Oryctolagus cuniculus PEPD Peptidase D [A0A5F9CQN2]

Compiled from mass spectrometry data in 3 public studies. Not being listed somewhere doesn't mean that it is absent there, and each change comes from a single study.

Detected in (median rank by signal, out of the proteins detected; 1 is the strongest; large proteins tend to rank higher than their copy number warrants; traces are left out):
* seminal plasma [#220 of 460 (1 study)]
* liver (Oryctolagus cuniculus with Rabbit haemorrhagic disease virus) [#520 of 1200 (1 study)]
* liver [#540 of 1100 (1 study)]
* heart left ventricle [#1100 of 4300 (1 study)]